**10 kDa chaperonin (LOC100193174) in Zea mays**

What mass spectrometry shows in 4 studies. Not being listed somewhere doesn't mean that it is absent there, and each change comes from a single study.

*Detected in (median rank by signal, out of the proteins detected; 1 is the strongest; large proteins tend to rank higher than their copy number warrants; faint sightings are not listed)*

- leaf [#380 of 1700 (1 study)]
- leaf (Zea mays with Bipolaris maydis) [#270 of 680 (1 study)]
- root [#1200 of 5200 (1 study)]

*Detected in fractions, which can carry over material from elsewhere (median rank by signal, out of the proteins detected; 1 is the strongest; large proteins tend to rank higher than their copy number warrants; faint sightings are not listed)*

- root, soluble fraction [#72 of 1100 (1 study)]